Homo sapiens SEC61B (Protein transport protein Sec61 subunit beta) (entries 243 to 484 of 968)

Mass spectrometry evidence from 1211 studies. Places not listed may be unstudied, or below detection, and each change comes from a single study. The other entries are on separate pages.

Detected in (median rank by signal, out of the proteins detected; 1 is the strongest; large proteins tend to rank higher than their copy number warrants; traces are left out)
- THP-1 cells (Homo sapiens with Semliki Forest virus)  no. 1100 of 4900 (1 study)
- liver spheroids  no. 970 of 3700 (2 studies, 850 to 1100)
- hepatic progenitor cells  no. 920 of 3400 (1 study)
- 143B cells  no. 1100 of 4500 (1 study)
- OMM2.5 cells  no. 920 of 3400 (1 study)
- U-87 MG cells  no. 1100 of 5200 (4 studies, 780 to 1200)
- amnion  no. 740 of 2100 (1 study)
- colorectal tumor  no. 1100 of 5100 (4 studies, 960 to 1200)
- A549-ACE2 cells  no. 1200 of 5700 (3 studies, 730 to 2100)
- THP-1 cells  no. 1100 of 4600 (18 studies, middle half 670 to 1500)
- ovarian tumor  no. 1400 of 7300 (3 studies, 870 to 1600)
- gingival fibroblasts (Homo sapiens with Human alphaherpesvirus 1)  no. 1200 of 5200 (1 study)
- A375 cells  no. 1200 of 5600 (14 studies, middle half 680 to 1600)
- placenta barrier model  no. 1400 of 7000 (1 study)
- skin  no. 1100 of 4700 (4 studies, 610 to 1600)
- hTERT RPE-1 cells  no. 1400 of 7100 (3 studies, 400 to 3000)
- pancreatic ductal adenocarcinoma cells  no. 620 of 1400 (1 study)
- mesenchymal stem cells  no. 1100 of 4800 (4 studies, 540 to 1800)
- coronary artery smooth muscle cells  no. 1000 of 3600 (2 studies, 940 to 1000)
- RPE1 cells  no. 900 of 3000 (4 studies, 680 to 1600)
- peripheral blood mononuclear cells  no. 1300 of 5900 (5 studies, 790 to 3500)
- iPSC-derived macrophages  no. 1100 of 4500 (4 studies, 530 to 2100)
- H4 neuroglioma cells  no. 990 of 3500 (1 study)
- B-ALL cells  no. 720 of 1800 (1 study)
- breast tumor  no. 1100 of 4600 (5 studies, 690 to 2800)
- MAST109 cells  no. 1600 of 8700 (1 study)
- skeletal muscle myotubes  no. 1000 of 3600 (1 study)
- JSQ-3 cells  no. 970 of 3300 (1 study)
- occipital artery  no. 1100 of 4200 (1 study)
- differentiated SH-SY5Y cells  no. 620 of 1300 (1 study)
- epidermal keratinocytes  no. 990 of 3400 (2 studies, 840 to 1100)
- cardiac organoids  no. 1200 of 5200 (2 studies, 930 to 1500)
- KCNR cells  no. 1600 of 8700 (1 study)
- SW480 cells  no. 1400 of 6700 (8 studies, middle half 630 to 1700)
- HEK293A cells  no. 1100 of 4400 (1 study)
- pancreatic β-like cell spheroids  no. 830 of 2400 (1 study)
- OCI cells  no. 920 of 2900 (1 study)
- MCF-7 cells  no. 1200 of 4600 (28 studies, middle half 740 to 1800)
- esophageal epithelium  no. 860 of 2500 (1 study)
- A549-ACE2 cells (Homo sapiens with Severe acute respiratory syndrome coronavirus 2)  no. 1300 of 5700 (3 studies, 800 to 2200)
- metastatic pancreatic ductal adenocarcinoma tumor  no. 1400 of 7000 (1 study)
- lung  no. 1100 of 3900 (8 studies, middle half 840 to 1500)
- ChiPS4 cells  no. 1100 of 3900 (1 study)
- keratinocytes  no. 1100 of 4100 (6 studies, 620 to 2700)
- SK-OV-3 cells  no. 1200 of 4900 (2 studies, 1100 to 1400)
- temporal artery  no. 1100 of 4200 (1 study)
- BE(2)-C cells  no. 1300 of 5400 (2 studies, 450 to 2100)
- sperm  no. 1200 of 5000 (5 studies, 730 to 2500)
- BxPC-3 cells  no. 1000 of 3300 (3 studies, 1000 to 1100)
- terminal ileum  no. 690 of 1500 (1 study)
- cerebral organoids  no. 1500 of 6800 (5 studies, 810 to 4000)
- nasal epithelium ALI culture (Homo sapiens with Severe acute respiratory syndrome coronavirus 2)  no. 1200 of 4300 (1 study)
- RPTEC/TERT1 cells  no. 1100 of 4000 (1 study)
- aortic smooth muscle cells  no. 1300 of 5300 (1 study)
- K562 cells  no. 1400 of 6000 (20 studies, middle half 850 to 2400)
- cultured adipocytes  no. 1400 of 6000 (1 study)
- cortical plate  no. 900 of 2600 (1 study)
- stem cell-derived islets  no. 1200 of 4700 (1 study)
- bronchial epithelial cells  no. 1100 of 3600 (2 studies, 560 to 1600)
- U251 cells  no. 1300 of 5400 (3 studies, 660 to 1800)
- MDA-MB-231 cells  no. 1200 of 4700 (31 studies, middle half 730 to 2000)
- CD8+ T cell clones  no. 960 of 2800 (1 study)
- bone marrow stromal cells  no. 960 of 2800 (2 studies, 660 to 1300)
- induced neurons  no. 1400 of 6100 (5 studies, 620 to 2600)
- HL-60 cells  no. 1300 of 5400 (5 studies, 520 to 3200)
- SGBS preadipocytes  no. 920 of 2600 (1 study)
- Ishikawa cells  no. 1300 of 5400 (2 studies, 1300 to 1400)
- esophagus  no. 1200 of 4600 (4 studies, 690 to 2900)
- U2OS cells  no. 1400 of 5900 (16 studies, middle half 660 to 2600)
- HPAF-II cells  no. 1100 of 3800 (2 studies, 1000 to 1300)
- 22Rv1 cells  no. 1300 of 5100 (9 studies, middle half 530 to 1500)
- MM.1S cells  no. 1400 of 5600 (8 studies, middle half 1100 to 2000)
- LS180 cells  no. 1900 of 11000 (1 study)
- bladder cancer cell lines  no. 1300 of 4900 (1 study)
- SK-HEP-1 cells  no. 1100 of 3600 (1 study)
- HCT116 cells  no. 1400 of 5700 (28 studies, middle half 930 to 1900)
- neuroblastoma cells  no. 890 of 2300 (2 studies, 250 to 1500)
- honeycomb cyst airway  no. 1100 of 3500 (1 study)
- astrocytes (Homo sapiens with Severe acute respiratory syndrome coronavirus 2)  no. 1400 of 5600 (1 study)
- KG-1 cells  no. 1400 of 6000 (1 study)
- PLB-985 cells  no. 1400 of 5900 (1 study)
- T-REx-293 cells  no. 1600 of 7100 (2 studies, 270 to 2900)
- monocytes  no. 1000 of 3000 (3 studies, 520 to 1400)
- Huh7 cells (Homo sapiens with MERS coronavirus)  no. 1600 of 6900 (1 study)
- pancreatic cancer cell lines  no. 1100 of 3500 (1 study)
- nasal epithelium ALI culture  no. 1200 of 4300 (1 study)
- enteroids  no. 1500 of 6300 (1 study)
- skull  no. 1400 of 5100 (1 study)
- epithelium overlying fibroblastic foci  no. 950 of 2500 (1 study)
- hepatocyte-like cells  no. 1100 of 3300 (1 study)
- BT40 cells  no. 1300 of 4600 (1 study)
- MRC-5 cells (Homo sapiens with Simian adenovirus Y25 with Severe acute respiratory syndrome coronavirus 2)  no. 1500 of 5900 (1 study)
- SK-N-SH cells (Homo sapiens with Japanese encephalitis virus)  no. 1100 of 3200 (1 study)
- mesangial cells  no. 1600 of 6800 (1 study)
- iPSC-derived neurons  no. 1700 of 7400 (4 studies, 1400 to 1800)
- iPSC-derived cardiac cells  no. 1600 of 6800 (1 study)
- HFF-1 cells (Homo sapiens with Human betaherpesvirus 5)  no. 1400 of 5100 (1 study)
- SF188 cells  no. 1000 of 2800 (1 study)
- DU145 cells  no. 1500 of 6200 (2 studies, 1500 to 1600)
- CD3+ T cells  no. 1100 of 3100 (1 study)
- NT2-D1 cells  no. 1400 of 4800 (1 study)
- glioblastoma cells  no. 1400 of 5000 (4 studies, 730 to 1800)
- Capan-2 cells  no. 1400 of 4900 (1 study)
- thyroid gland  no. 1200 of 4000 (3 studies, 460 to 1700)
- Jurkat cells  no. 1600 of 6200 (15 studies, middle half 640 to 2000)
- tumor-associated macrophages  no. 1400 of 4700 (2 studies, 1200 to 1500)
- SIG-M5 cells  no. 1500 of 5800 (1 study)
- MelJuSo cells  no. 1400 of 5000 (2 studies, 960 to 1900)
- 1411H cells  no. 910 of 2100 (1 study)
- BT-549 cells  no. 1700 of 7000 (3 studies, 440 to 4200)
- AGS cells  no. 1500 of 5300 (3 studies, 1000 to 1600)
- ventricular zone  no. 1000 of 2600 (1 study)
- germinal vesicle oocytes  no. 1600 of 6000 (1 study)
- activated CD4+ T cells  no. 1200 of 3400 (1 study)
- bronchial epithelial cells (Homo sapiens with Severe acute respiratory syndrome coronavirus 2)  no. 1500 of 5400 (1 study)
- HaCaT cells  no. 1300 of 3900 (5 studies, 280 to 2100)
- HAP1 cells  no. 1700 of 7100 (11 studies, middle half 990 to 2500)
- Huh7 cells (Homo sapiens with Severe acute respiratory syndrome coronavirus 2)  no. 1800 of 7600 (1 study)
- HEK293T cells  no. 1500 of 5400 (38 studies, middle half 980 to 2000)
- SU.86.86 cells  no. 1800 of 7900 (1 study)
- neural stem cell spheroids  no. 1100 of 2600 (1 study)
- pancreatic stroma  no. 920 of 2000 (1 study)
- HEL92.1.7 cells  no. 1600 of 5800 (1 study)
- myoblasts (Homo sapiens with Zika virus)  no. 1200 of 3300 (1 study)
- small airway  no. 1100 of 2600 (1 study)
- intestine  no. 1000 of 2400 (2 studies, 240 to 1800)
- iPSC-derived microglia  no. 1400 of 4800 (4 studies, 950 to 4000)
- SD-1 cells  no. 1600 of 5700 (1 study)
- fibroblastic foci  no. 1100 of 2700 (1 study)
- iPSC-derived cortical neurons  no. 1500 of 5500 (2 studies, 620 to 2400)
- MM6 cells  no. 1600 of 5900 (1 study)
- epithelial cells  no. 1100 of 2900 (1 study)
- LM3 cells  no. 1500 of 5300 (1 study)
- lung tumor  no. 1500 of 5100 (4 studies, 880 to 2300)
- SK-N-SH cells (Homo sapiens with West Nile virus)  no. 1200 of 3200 (1 study)
- limbal epithelial stem cells  no. 1300 of 4100 (1 study)
- bronchial epithelial cells (Homo sapiens with Severe acute respiratory syndrome-related coronavirus)  no. 1600 of 5400 (1 study)
- embryonic stem cells  no. 1800 of 7100 (6 studies, 350 to 3800)
- Burkitt lymphoma tumor  no. 1500 of 4900 (1 study)
- RH36 cells  no. 1400 of 4300 (1 study)
- SUP-T1 cells  no. 1100 of 2700 (2 studies, 510 to 1700)
- iPSC-derived podocytes  no. 1300 of 3400 (1 study)
- HCT-15 cells  no. 1600 of 5900 (2 studies, 700 to 2600)
- IMR-32 cells  no. 1200 of 3200 (1 study)
- WM239A cells  no. 1800 of 7200 (1 study)
- oral squamous cell carcinoma  no. 1500 of 4600 (1 study)
- pericytes (Homo sapiens with Severe acute respiratory syndrome coronavirus 2)  no. 1700 of 6500 (1 study)
- MDA-MB-415 cells  no. 1400 of 4000 (1 study)
- blood  no. 1300 of 3400 (1 study)
- RKO cells  no. 1600 of 5200 (9 studies, middle half 1100 to 1600)
- skeletal muscle fibers  no. 1200 of 2800 (2 studies, 1100 to 1200)
- bile duct  no. 1500 of 4600 (1 study)
- pericytes (Homo sapiens with Human immunodeficiency virus 1 with Severe acute respiratory syndrome coronavirus 2)  no. 1800 of 6500 (1 study)
- T24 cells  no. 1700 of 5700 (3 studies, 1100 to 2900)
- CFPAC-1 cells  no. 1000 of 2200 (2 studies, 960 to 1100)
- regulatory T cells  no. 1200 of 3100 (1 study)
- Huh7 cells (Homo sapiens with SARS coronavirus)  no. 1800 of 6500 (1 study)
- HD-MB03 cells  no. 1400 of 4300 (2 studies, 1300 to 1600)
- ovarian carcinoma  no. 1500 of 4400 (1 study)
- SK-BR-3 cells  no. 1600 of 5600 (3 studies, 1100 to 3600)
- H226 cells  no. 1200 of 3100 (1 study)
- THP-1 macrophages  no. 1400 of 4000 (10 studies, middle half 710 to 1600)
- OCI-AML3 cells  no. 1500 of 4300 (3 studies, 870 to 1900)
- UT-7 cells  no. 1700 of 5900 (1 study)
- A549 cells (Homo sapiens with Influenza A virus)  no. 1900 of 7100 (4 studies, 350 to 4000)
- brainstem organoids  no. 1200 of 3000 (1 study)
- epidermis of skin equivalent  no. 1400 of 3700 (1 study)
- HK-2 cells  no. 1500 of 4600 (2 studies, 480 to 2600)
- induced regulatory T cells  no. 1300 of 3500 (1 study)
- oral squamous cell carcinoma tissue  no. 930 of 1700 (1 study)
- Huh7 cells (Homo sapiens with Poliovirus)  no. 950 of 1800 (1 study)
- placental villi  no. 1300 of 3200 (1 study)
- Calu-3 cells  no. 2000 of 7400 (2 studies, 1300 to 2600)
- VCaP cells  no. 1800 of 6300 (2 studies, 1100 to 2500)
- HSMM-C3 cells  no. 1500 of 4100 (1 study)
- NB1 cells  no. 2100 of 8300 (2 studies, 870 to 3300)
- cytotrophoblast progenitor cells  no. 1200 of 2900 (1 study)
- CD8+ T cells  no. 1100 of 2400 (4 studies, 700 to 1400)
- SUIT-2 cells  no. 1100 of 2500 (1 study)
- trophoblast stem cells  no. 1700 of 5200 (2 studies, 300 to 3000)
- meningioma  no. 1100 of 2100 (1 study)
- alveolar type 2 epithelial cells  no. 1200 of 2600 (1 study)
- hematopoietic stem cells  no. 1400 of 3500 (1 study)
- TT cells  no. 2100 of 8100 (1 study)
- cancer-associated fibroblasts  no. 1900 of 6700 (2 studies, 1100 to 2700)
- HepaRG cells  no. 1100 of 2200 (2 studies, 960 to 1200)
- BJ-5ta cells  no. 1900 of 6400 (1 study)
- brown adipocytes  no. 1300 of 3100 (1 study)
- SK-MEL-239 cells  no. 1600 of 4700 (1 study)
- medulloblastoma  no. 2000 of 7700 (2 studies, 1200 to 2900)
- myoblasts  no. 1400 of 3400 (1 study)
- lymph node  no. 1000 of 2000 (1 study)
- A673 cells  no. 1800 of 5900 (2 studies, 1500 to 2100)
- SKOV3-IP1 cells  no. 1900 of 6300 (1 study)
- SaOS-2 cells  no. 1700 of 5400 (2 studies, 1300 to 2100)
- patient-derived glioblastoma cells  no. 1500 of 4100 (1 study)
- vertebra  no. 1800 of 5700 (1 study)
- anterior lens capsule  no. 1700 of 5500 (1 study)
- placenta  no. 930 of 1600 (1 study)
- conventional CD4+ T cells  no. 1300 of 3000 (1 study)
- 3D bone model  no. 1400 of 3300 (1 study)
- Caco-2 cells  no. 1600 of 4500 (5 studies, 1200 to 3400)
- LP-1 cells  no. 2100 of 8100 (1 study)
- 1321N1 cells  no. 2500 of 11000 (1 study)
- kidney  no. 1300 of 3200 (5 studies, 460 to 1500)
- SK-N-SH cells  no. 1400 of 3300 (1 study)
- OPM-2 cells  no. 2200 of 8100 (1 study)
- proximal tubular epithelial cells  no. 1900 of 6400 (1 study)
- BPH1 cells  no. 960 of 1600 (1 study)
- NB4 cells  no. 1700 of 4900 (2 studies, 1600 to 1800)
- SK-N-BE(2) cells (Homo sapiens with Human alphaherpesvirus 3)  no. 1800 of 5600 (1 study)
- PL-21 cells  no. 1800 of 5700 (1 study)
- urinary bladder  no. 1600 of 4600 (1 study)
- OVCAR-8 cells  no. 1900 of 6000 (1 study)
- UMRC-2 cells  no. 1200 of 2400 (1 study)
- peripheral blood AML blasts  no. 1800 of 5500 (1 study)
- sonicate fluid  no. 1300 of 2700 (1 study)
- prostate tumor xenograft  no. 960 of 1500 (1 study)
- myocardium  no. 1900 of 6000 (1 study)
- U937 cells  no. 1800 of 5400 (4 studies, 840 to 2500)
- SET-2 cells  no. 1900 of 5900 (1 study)
- Ewing sarcoma cells  no. 2100 of 7300 (1 study)
- KM12L4a cells  no. 1900 of 5600 (1 study)
- lymphoma cell lines  no. 2400 of 9100 (1 study)
- ReN-derived astrocytes  no. 1200 of 2300 (1 study)
- bone marrow mesenchymal stem cells  no. 1600 of 4000 (3 studies, 230 to 2200)
- bone marrow stromal stem cells  no. 1500 of 3700 (1 study)
- pancreatic stellate cells  no. 1700 of 4200 (1 study)
- colon mucosa  no. 1700 of 4200 (3 studies, 1400 to 1900)
- Hs 766T cells  no. 1300 of 2700 (1 study)
- breast  no. 1700 of 4200 (4 studies, 1200 to 2000)
- A431/CCKBR cells  no. 1500 of 3500 (1 study)
- HLE-B3 cells  no. 1800 of 4600 (1 study)
- synovial membrane  no. 2200 of 7000 (1 study)
- Ramos cells  no. 2100 of 6600 (3 studies, 420 to 3200)
- coronary artery endothelial cells  no. 1600 of 3900 (2 studies, 1200 to 2100)
- pleura  no. 2000 of 5500 (1 study)
- stem cell-derived cardiomyocyte aggregates  no. 1700 of 4000 (1 study)
- placental villi (Homo sapiens with Zika virus)  no. 1500 of 3200 (1 study)
- PNT1A cells  no. 1900 of 5300 (1 study)
- ML-2 cells  no. 2000 of 5800 (1 study)
- HBEC3-KT cells  no. 1800 of 4600 (1 study)